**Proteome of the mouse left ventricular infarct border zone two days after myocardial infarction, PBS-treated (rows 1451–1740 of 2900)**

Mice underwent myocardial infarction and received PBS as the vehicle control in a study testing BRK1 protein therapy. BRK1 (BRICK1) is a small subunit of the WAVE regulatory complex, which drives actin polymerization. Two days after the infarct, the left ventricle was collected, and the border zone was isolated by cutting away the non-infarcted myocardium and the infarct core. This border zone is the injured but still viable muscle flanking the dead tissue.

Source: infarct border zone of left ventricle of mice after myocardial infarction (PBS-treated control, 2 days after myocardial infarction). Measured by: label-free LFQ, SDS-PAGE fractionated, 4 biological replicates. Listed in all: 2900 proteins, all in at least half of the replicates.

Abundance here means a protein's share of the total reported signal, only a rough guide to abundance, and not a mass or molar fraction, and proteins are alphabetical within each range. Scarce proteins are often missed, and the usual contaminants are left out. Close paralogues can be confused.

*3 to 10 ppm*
Abcc9
Abcd3
Abhd10
Abhd14b
Ace
Acot1
Add1
Aldh3a2
Aldh9a1
Ank1
Anxa4
Ap2b1
Aprt
Arf4
Arf5
Armc1
Arpc3
Atp1b3
Atp6v1b2
Bckdk
Bpnt1
C8a
Ca14
Cacybp
Camp
Capn1
Ccdc47
Ccdc51
Cd151
Cd93
Cenpv
Cfap57
Clpb
Col1a1
Copa
Copb1
Copb2
Cops5
Cops7a
Coro1c
Cox15
Cox8b
Cpn2
Crkl
Csnk2a1
Csrp1
Ctnnd1
Ctps1
Ctsa
Cul3
Cyrib
Czib
Dcakd
Dctpp1
Dhx9
Diablo
Dlg1
Dnajb4
Dnajc28
Dnajc5
Ecsit
Eif2s1
Eif2s3x
Eif3h
Eif3l
Eif3m
Eif4g1
Eif4g2
Elavl1
Enah
Entpd1
Erp44
Esyt1
Etf1
Fadd
Fars2
Fbn1
Fbp2
Fdps
Flad1
Fmc1
Fmo1
Fnta
Fscn1
Fubp1
Gadd45gip1
Galt
Gbp6
Ggct
Ghitm
Glg1
Gls
Gna11
Gng12
Gosr2
Gpam
Gsk3b
Gypc
H1-4
Hddc3
Hdhd5
Hectd1
Hook3
Hscb
Hsd17b11
Hspb8
Ighm
Ilf3
Inpp5a
Isca1
Iscu
Itpa
Ivns1abp
Kpna3
Lactb2
Lama5
Lamtor1
Lancl2
Lars1
Lclat1
Lias
Lin7c
Lman2
Ltf
Maip1
Map2k2
Mapk14
Mapk3
Mapre1
Mars1
Mat2a
Mat2b
Mcur1
Mff
Mrpl10
Mrpl11
Mrpl13
Mrpl15
Mrpl17
Mrpl19
Mrpl2
Mrpl21
Mrpl22
Mrpl39
Mrpl40
Mrpl44
Mrpl45
Mrpl49
Mrpl58
Mrps15
Mrps16
Mrps27
Mrps28
Mrps31
Mrps7
Mrps9
Msi2
Mterf2
Mtif2
Mtm1
Myadm
Mylk
Myot
Mypn
Myzap
Nagk
Nap1l1
Napa
Ndufaf2
Ndufaf5
Ngp
Nit1
Nme3
Nomo1
Nono
Npc1
Nras
Nrp1
Nudc
Nudt13
Ogn
Osbpl1a
Pank2/Pank3
Pcbd2
Pcyt2
Pdcd5
Pepd
Pgrmc2
Phyh
Pin4
Pm20d2
Poldip2
Postn
Ppib
Ppm1f
Ppt1
Pptc7
Prkaa2
Psap
Psmd5
Psmd8
Ptbp1
Pter
Ptrh2
Purb
QNG1
Qrsl1
Rab12
Rab3a
Rab5b
Rab5c
Rad23a
Rbpms
Rexo2
Rhot1
Rhot2
Rida
Rilpl1
Rnpep
Rpl27a
Rpl30
Rpl3l
Rps23
Rps27
Rps29
Rrbp1
S100a11
S100a13
S100a8
Sarnp
Scamp1
Sco2
Sec22b
Sec24c
Septin11
Serpind1
Sh3bgrl
Sh3glb1
Sh3kbp1
Slc25a22
Slc30a9
Smc1a
Snrpd1
Snrpd2
Snx2
Snx3
Spag9
Speg
Strn3
Sumo3
Surf4
Svil
Tardbp
Tars1
Tars2
Them4
Timm10b
Timm22
Timm23
Timmdc1
Tmem109
Tmx1
Tmx2
Tmx3
Tnpo1
Tnxb
Tollip
Tom1l2
Tor1aip1
Tppp3
Tpr
Trappc3
Trim28
Trip10
Trnt1
Tubb6
Uba3
Ubap2l
Ube2m
Ubl4a
Ubqln4
Uchl1
Uqcc1
Uso1
Usp15
Usp9x
Vars1
Vars2
Vat1
Wfs1